**Ttgn1, Trans-Golgi network integral membrane protein TGN38, Rattus norvegicus**

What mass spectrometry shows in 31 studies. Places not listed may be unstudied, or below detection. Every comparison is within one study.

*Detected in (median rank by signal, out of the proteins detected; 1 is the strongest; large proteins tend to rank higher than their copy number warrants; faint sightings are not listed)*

submandibular gland | no. 1000 of 4700 (1 study)
INS-1 832/13 cells | no. 1300 of 3200 (1 study)
neurointermediate lobe of pituitary | no. 2000 of 7400 (2 studies, 1800 to 2200)
heart | no. 1600 of 4300 (2 studies, 650 to 2600)
bone marrow mesenchymal stromal cells | no. 2100 of 7300 (1 study)
prostate | no. 1600 of 3900 (1 study)
testis | no. 1600 of 3000 (2 studies, 1100 to 2000)
liver | no. 1500 of 2600 (7 studies, 930 to 4100)
kidney | no. 1600 of 2800 (4 studies, 1300 to 2600)
glomerulus | no. 2800 of 6200 (1 study)
atrial cardiomyocytes | no. 2400 of 4400 (1 study)
kidney tubules | no. 2900 of 5900 (1 study)
NR8383 cells | no. 3100 of 6000 (1 study)
lateral septum | no. 2600 of 3800 (1 study)
hippocampus | no. 3800 of 8000 (3 studies, 3600 to 4000)
heart primordium | no. 3900 of 7200 (1 study)
primitive heart tube | no. 3900 of 7100 (1 study)
left atrium | no. 3500 of 5600 (1 study)
lung | no. 3900 of 6400 (2 studies, 1400 to 6400)
cultured neuronal cells | no. 4000 of 6300 (1 study)
right atrium | no. 3800 of 5700 (1 study)
frontal cortex | no. 4500 of 6700 (1 study)

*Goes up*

angiotumoroid (tumor cells plus microvascular fragments) vs tumor cell spheroid, in angiotumoroids of primary rat breast tumor cells co-cultured with adipose-derived microvascular fragments in low-attachment culture vs spheroids of primary rat breast tumor cells grown in low-attachment culture: 1.7x (n=4)
angiotumoroid (tumor cells plus microvascular fragments) vs microvascular fragment spheroid, in angiotumoroids of primary rat breast tumor cells co-cultured with adipose-derived microvascular fragments in low-attachment culture vs spheroids of rat adipose-derived microvascular fragments grown in low-attachment culture: 1.6x (n=4)
Torin1 vs untreated, wild type, in rat RCS chondrosarcoma cells: 1.7x (n=4)
Torin1 vs untreated, Fam134a knockout, in rat RCS chondrosarcoma cells: 1.5x (n=4)

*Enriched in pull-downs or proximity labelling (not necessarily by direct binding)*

UV crosslinking vs no UV, after pacSph labelling, in streptavidin pull-downs of pacSph-labelled sphingolipid-protein complexes from Sgpl1-knockout rat Ins1E cells: 7.6x (n=4, technical repeats)

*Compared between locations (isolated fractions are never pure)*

kidney vs liver, in Rattus norvegicus: 2x higher (n=3)
testis vs liver, in Rattus norvegicus: 1.5x higher (n=3)

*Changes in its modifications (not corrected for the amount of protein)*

S234 and/or S235 phosphorylation (P19814): hyperosmotic stress vs untreated, in differentiated rat L6 myotubes: 1.8x lower (n=3)